Title: Protein content of mouse J774.2 macrophage cells 24 hours after Mycobacterium tuberculosis infection (1 to 222 of 4226)

J774.2 mouse macrophage-like cells were infected with Mycobacterium tuberculosis at five bacteria per cell and harvested 24 hours later. Whole-cell lysates were analysed by label-free data-independent mass spectrometry and searched against mouse proteins only, so bacterial proteins are not reported. The study examined how infection triggers NLRP3 inflammasome activation, gasdermin D cleavage, mitochondrial permeability transition and necrotic death of the host cell.

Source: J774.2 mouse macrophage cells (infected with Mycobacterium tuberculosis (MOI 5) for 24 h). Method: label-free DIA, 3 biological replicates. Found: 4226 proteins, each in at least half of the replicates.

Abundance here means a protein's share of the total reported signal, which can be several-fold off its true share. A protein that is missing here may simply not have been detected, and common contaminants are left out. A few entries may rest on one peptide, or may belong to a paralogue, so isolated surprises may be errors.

Actin, cytoplasmic 1 (Actb/Actg1): 4.5%; Histone H1.3 (H1-3): 1.9%; Heat shock protein HSP 90-beta (Hsp90ab1): 1.2%; Pyruvate kinase PKM (Pkm): 1.2%; Elongation factor 1-alpha 1 (Eef1a1): 1.2%; Glyceraldehyde-3-phosphate dehydrogenase (Gapdh): 1.1%; Peroxiredoxin-1 (Prdx1): 1%; Peptidyl-prolyl cis-trans isomerase A (Ppia): 0.9%; Tubulin alpha-1C chain (Tuba1c): 0.9%; Heat shock cognate 71 kDa protein (Hspa8): 0.83%.
Plastin-2 (Lcp1): 0.8%; Histone H2B type 1-F/J/L (H2bc7/H2bc3/H2bc12/…): 0.76%; Histone H1.5 (H1-5): 0.72%; Ubiquitin-ribosomal protein eL40 fusion protein (Uba52): 0.71%; Cofilin-1 (Cfl1): 0.69%; Fructose-bisphosphate aldolase A (Aldoa): 0.67%; Profilin-1 (Pfn1): 0.66%; Tubulin beta-4B chain (Tubb4b): 0.66%; Phosphoglycerate kinase 1 (Pgk1): 0.56%; Vimentin (Vim): 0.49%.
Protein S100-A4 (S100a4): 0.47%; Histone H2A type 1-B (H2ac4/H2ac6/H2ac7/…): 0.44%; Calmodulin-1 (Calm1/Calm2/Calm3): 0.44%; Radixin (Rdx): 0.42%; Large ribosomal subunit protein eL27 (Rpl27): 0.42%; Small ribosomal subunit protein eS25 (Rps25): 0.39%; L-lactate dehydrogenase A chain (Ldha): 0.38%; Annexin A5 (Anxa5): 0.38%; Histone H1.4 (H1-4): 0.38%; Small ribosomal subunit protein uS9 (Rps16): 0.37%.
Small ribosomal subunit protein uS2 (Rpsa): 0.37%; Nucleolin (Ncl): 0.36%; Endoplasmic reticulum chaperone BiP (Hspa5): 0.34%; Eukaryotic initiation factor 4A-I (Eif4a1): 0.34%; Thioredoxin (Txn): 0.34%; Actin, aortic smooth muscle (Acta2/Actg2): 0.34%; Tropomyosin alpha-3 chain (Tpm3): 0.33%; Large ribosomal subunit protein uL15 (Rpl27a): 0.31%; GTP-binding nuclear protein Ran (Ran): 0.3%; Large ribosomal subunit protein eL8 (Rpl7a): 0.29%.
Alpha-enolase (Eno1): 0.29%; Small ribosomal subunit protein eS6 (Rps6): 0.29%; Endoplasmin (Hsp90b1): 0.28%; Elongation factor 2 (Eef2): 0.28%; Large ribosomal subunit protein eL6 (Rpl6): 0.28%; Small ribosomal subunit protein uS13 (Rps18): 0.28%; Calreticulin (Calr): 0.27%; Coronin-1A (Coro1a): 0.27%; ATP synthase F(1) complex catalytic subunit beta, mitochondrial (Atp5f1b): 0.26%; Large ribosomal subunit protein eL14 (Rpl14): 0.26%.
Large ribosomal subunit protein P2 (Rplp2): 0.26%; Small ribosomal subunit protein uS11 (Rps14): 0.26%; Protein disulfide-isomerase A3 (Pdia3): 0.26%; Elongation factor 1-gamma (Eef1g): 0.25%; L-lactate dehydrogenase B chain (Ldhb): 0.25%; Large ribosomal subunit protein uL13 (Rpl13a): 0.25%; Macrophage-capping protein (Capg): 0.25%; S-formylglutathione hydrolase (Esd): 0.24%; Small ribosomal subunit protein eS19 (Rps19): 0.24%; Triosephosphate isomerase (Tpi1): 0.24%.
Eukaryotic translation initiation factor 5A-1 (Eif5a): 0.23%; Transaldolase (Taldo1): 0.23%; 6-phosphogluconate dehydrogenase, decarboxylating (Pgd): 0.23%; Large ribosomal subunit protein uL10 (Rplp0): 0.23%; Small ribosomal subunit protein uS5 (Rps2): 0.23%; Creatine kinase B-type (Ckb): 0.23%; Large ribosomal subunit protein uL23 (Rpl23a): 0.23%; ATP synthase F(1) complex subunit alpha, mitochondrial (Atp5f1a): 0.22%; 14-3-3 protein epsilon (Ywhae): 0.22%; Myosin light polypeptide 6 (Myl6): 0.22%.
Histone H4 (H4c1): 0.22%; Nucleoside diphosphate kinase B (Nme2): 0.22%; Transketolase (Tkt): 0.21%; Small ribosomal subunit protein eS12 (Rps12): 0.21%; Small ribosomal subunit protein eS8 (Rps8): 0.21%; Large ribosomal subunit protein eL22 (Rpl22): 0.21%; 14-3-3 protein zeta/delta (Ywhaz): 0.21%; Large ribosomal subunit protein uL3 (Rpl3): 0.21%; 10 kDa heat shock protein, mitochondrial (Hspe1): 0.21%; Adenylyl cyclase-associated protein 1 (Cap1): 0.2%.
Coactosin-like protein (Cotl1): 0.2%; Heterogeneous nuclear ribonucleoprotein U (Hnrnpu): 0.2%; Small ribosomal subunit protein uS10 (Rps20): 0.2%; Small ribosomal subunit protein RACK1 (Rack1): 0.2%; Large ribosomal subunit protein uL4 (Rpl4): 0.19%; ADP/ATP translocase 2 (Slc25a5): 0.19%; Galectin-1 (Lgals1): 0.19%; Large ribosomal subunit protein eL38 (Rpl38): 0.19%; Large ribosomal subunit protein uL14 (Rpl23): 0.19%; Rho GDP-dissociation inhibitor 1 (Arhgdia): 0.19%.
Large ribosomal subunit protein uL11 (Rpl12): 0.19%; Large ribosomal subunit protein uL30 (Rpl7): 0.19%; Aldo-keto reductase family 1 member B1 (Akr1b1): 0.18%; Small ribosomal subunit protein eS21 (Rps21): 0.18%; Heterogeneous nuclear ribonucleoprotein A3 (Hnrnpa3): 0.18%; Large ribosomal subunit protein uL5 (Rpl11): 0.18%; Heterogeneous nuclear ribonucleoproteins A2/B1 (Hnrnpa2b1): 0.18%; Small ribosomal subunit protein uS12 (Rps23): 0.18%; Ras GTPase-activating-like protein IQGAP1 (Iqgap1): 0.18%; Farnesyl pyrophosphate synthase (Fdps): 0.17%.
Moesin (Msn): 0.17%; Malate dehydrogenase, mitochondrial (Mdh2): 0.17%; Proliferating cell nuclear antigen (Pcna): 0.17%; Histone H3.3C (H3-5/H3-3a): 0.17%; Poly(rC)-binding protein 1 (Pcbp1): 0.17%; Small ribosomal subunit protein uS3 (Rps3): 0.17%; Heterogeneous nuclear ribonucleoprotein K (Hnrnpk): 0.17%; Chloride intracellular channel protein 1 (Clic1): 0.16%; Cytoplasmic dynein 1 heavy chain 1 (Dync1h1): 0.16%; 14-3-3 protein gamma (Ywhag): 0.16%.
Elongation factor 1-beta (Eef1b): 0.16%; Heat shock protein HSP 90-alpha (Hsp90aa1): 0.16%; Tubulin alpha-4A chain (Tuba4a): 0.16%; Polyadenylate-binding protein 1 (Pabpc1): 0.16%; Macrophage migration inhibitory factor (Mif): 0.16%; Centrosomal protein of 162 kDa (Cep162): 0.15%; Small ribosomal subunit protein eS28 (Rps28): 0.15%; Large ribosomal subunit protein eL18 (Rpl18): 0.15%; 14-3-3 protein eta (Ywhah): 0.15%; Large ribosomal subunit protein eL15 (Rpl15): 0.15%.
Tropomyosin alpha-4 chain (Tpm4): 0.15%; Small ribosomal subunit protein eS4 (Rps4x): 0.15%; T-complex protein 1 subunit gamma (Cct3): 0.15%; Small ribosomal subunit protein eS7 (Rps7): 0.15%; Tubulin beta-5 chain (Tubb5): 0.15%; Myosin-9 (Myh9): 0.15%; Small ribosomal subunit protein eS1 (Rps3a): 0.14%; Small ribosomal subunit protein uS15 (Rps13): 0.14%; Large ribosomal subunit protein eL24 (Rpl24): 0.14%; Small ribosomal subunit protein uS17 (Rps11): 0.14%.
FYVE and coiled-coil domain-containing protein 1 (Fyco1): 0.14%; Stress-70 protein, mitochondrial (Hspa9): 0.14%; Large ribosomal subunit protein eL30 (Rpl30): 0.14%; Ras-related C3 botulinum toxin substrate 1 (Rac1): 0.14%; Small ribosomal subunit protein uS4 (Rps9): 0.13%; Large ribosomal subunit protein uL18 (Rpl5): 0.13%; Stathmin (Stmn1): 0.13%; Heterogeneous nuclear ribonucleoprotein A1 (Hnrnpa1): 0.13%; Double-stranded RNA-specific adenosine deaminase (Adar): 0.13%; Aldose reductase-related protein 2 (Akr1b8): 0.13%.
60 kDa heat shock protein, mitochondrial (Hspd1): 0.13%; Transgelin-2 (Tagln2): 0.13%; Spindle assembly abnormal protein 6 homolog (Sass6): 0.13%; Non-selective voltage-gated ion channel VDAC2 (Vdac2): 0.13%; Probable ATP-dependent RNA helicase DDX17 (Ddx17): 0.13%; Proteasome activator complex subunit 1 (Psme1): 0.12%; Large ribosomal subunit protein uL16 (Rpl10): 0.12%; Nascent polypeptide-associated complex subunit alpha, muscle-specific form (Naca): 0.12%; RNA-binding protein FUS (Fus): 0.12%; WD repeat-containing protein 1 (Wdr1): 0.12%.
Prothymosin alpha (Ptma): 0.12%; Heterogeneous nuclear ribonucleoprotein A/B (Hnrnpab): 0.12%; Poly(rC)-binding protein 2 (Pcbp2): 0.12%; High mobility group protein B2 (Hmgb2): 0.12%; Transforming protein RhoA (Rhoa): 0.12%; Actin-related protein 2/3 complex subunit 5 (Arpc5): 0.12%; Sodium/potassium-transporting ATPase subunit alpha-1 (Atp1a1): 0.12%; FACT complex subunit SPT16 (Supt16h): 0.12%; Serine hydroxymethyltransferase, mitochondrial (Shmt2): 0.12%; Large ribosomal subunit protein uL24 (Rpl26): 0.12%.
Annexin A3 (Anxa3): 0.11%; Large ribosomal subunit protein uL1 (Rpl10a): 0.11%; Protein SET (Set): 0.11%; Amino acid transporter heavy chain SLC3A2 (Slc3a2): 0.11%; High mobility group protein B1 (Hmgb1): 0.11%; Large ribosomal subunit protein eL21 (Rpl21): 0.11%; Heterogeneous nuclear ribonucleoprotein M (Hnrnpm): 0.11%; Calnexin (Canx): 0.11%; Proteasome subunit alpha type-4 (Psma4): 0.11%; Prosaposin (Psap): 0.11%.
Galectin-3 (Lgals3): 0.11%; Glucose-6-phosphate isomerase (Gpi): 0.11%; Cell division control protein 42 homolog (Cdc42): 0.11%; Actin-related protein 2 (Actr2): 0.11%; Prelamin-A/C (Lmna): 0.11%; Proteasome subunit alpha type-7 (Psma7): 0.11%; Ribonuclease inhibitor (Rnh1): 0.11%; Small ribosomal subunit protein eS26 (Rps26): 0.11%; Large ribosomal subunit protein uL2 (Rpl8): 0.11%; Small ribosomal subunit protein eS10 (Rps10): 0.1%.
T-complex protein 1 subunit alpha (Tcp1): 0.1%; Staphylococcal nuclease domain-containing protein 1 (Snd1): 0.1%; Small ribosomal subunit protein eS17 (Rps17): 0.1%; Large ribosomal subunit protein uL22 (Rpl17): 0.1%; Flavin reductase (NADPH) (Blvrb): 0.1%; Nucleoside diphosphate kinase A (Nme1): 0.1%; Large ribosomal subunit protein eL42 (Rpl36a): 0.1%; T-complex protein 1 subunit zeta (Cct6a): 0.1%; Small ribosomal subunit protein uS7 (Rps5): 0.1%; Elongation factor 1-delta (Eef1d): 0.1%.
Protein S100-A6 (S100a6): 0.1%; Large ribosomal subunit protein eL33 (Rpl35a): 0.1%; T-complex protein 1 subunit theta (Cct8): 0.099%; Nucleophosmin (Npm1): 0.099%; Histone H1.1 (H1-1): 0.099%; Phosphoglycerate mutase 1 (Pgam1): 0.098%; Rho GDP-dissociation inhibitor 2 (Arhgdib): 0.098%; Large ribosomal subunit protein eL34 (Rpl34): 0.097%; Aspartate aminotransferase, mitochondrial (Got2): 0.097%; Citrate synthase, mitochondrial (Cs): 0.097%.
Adenosylhomocysteinase (Ahcy): 0.096%; Hypermethylated in cancer 2 protein (Hic2): 0.096%; Lymphocyte-specific protein 1 (Lsp1): 0.096%; Large ribosomal subunit protein eL31 (Rpl31): 0.096%; Heterogeneous nuclear ribonucleoprotein D0 (Hnrnpd): 0.095%; Large ribosomal subunit protein eL32 (Rpl32): 0.095%; Large ribosomal subunit protein P1 (Rplp1): 0.095%; Dedicator of cytokinesis protein 7 (Dock7): 0.093%; Large ribosomal subunit protein eL36 (Rpl36): 0.092%; Large ribosomal subunit protein uL6 (Rpl9): 0.092%.
Small ribosomal subunit protein uS8 (Rps15a): 0.091%; Histone-lysine N-methyltransferase PRDM16 (Prdm16): 0.091%; Prostaglandin E synthase 3 (Ptges3): 0.09%; Leucine-rich repeat-containing protein 59 (Lrrc59): 0.088%; Small ribosomal subunit protein eS27 (Rps27): 0.088%; F-actin-capping protein subunit alpha-1 (Capza1): 0.088%; Peroxiredoxin-6 (Prdx6): 0.088%; Copper transport protein ATOX1 (Atox1): 0.088%; Clathrin heavy chain 1 (Cltc): 0.087%; Peroxiredoxin-2 (Prdx2): 0.087%.
Malate dehydrogenase, cytoplasmic (Mdh1): 0.086%; Superoxide dismutase [Cu-Zn] (Sod1): 0.086%.

The top of the list is dominated by actin, glycolytic enzymes, chaperones, histones and ribosomal proteins, with macrophage proteins such as plastin-2 and coronin-1A also ranking high. Because infection at this dose kills part of the culture, the lysate probably includes dying cells.